# Pseudomonas aeruginosa N-succinylarginine dihydrolase (astB)

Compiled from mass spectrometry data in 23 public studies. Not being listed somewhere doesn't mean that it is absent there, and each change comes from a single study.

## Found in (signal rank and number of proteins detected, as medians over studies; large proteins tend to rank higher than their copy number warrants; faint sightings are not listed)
- pellicle biofilm  no. 280 of 1800 (1 study)
- cultured cells  no. 460 of 2700 (19 studies, middle half 340 to 650)
- cultured cells (Pseudomonas aeruginosa with Pseudomonas phage phiKZ)  no. 880 of 3000 (2 studies, 480 to 1300)
- cultured cells (Pseudomonas aeruginosa with Pseudomonas phage WCHPA-P1)  no. 1000 of 3400 (1 study)
- intracellular in epithelial cells (Pseudomonas aeruginosa with Homo sapiens)  no. 1200 of 4200 (1 study)

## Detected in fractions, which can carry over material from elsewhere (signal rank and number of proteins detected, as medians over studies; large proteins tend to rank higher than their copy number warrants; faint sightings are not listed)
- cultured cells, cell surface  no. 160 of 930 (1 study)
- cultured cells, membranes  no. 680 of 3600 (1 study)

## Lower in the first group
- Pseudomonas aeruginosa clinical isolate LESB58 grown in cation-adjusted Mueller-Hinton broth; carbenicillin (4 h) vs untreated 4 h control: 1.8-fold (n=4)
- Pseudomonas aeruginosa UCBPP-PA14 cells in MOPS minimal medium; nutrient-replete growth vs 48 h nitrogen starvation: 2.1-fold (n=4)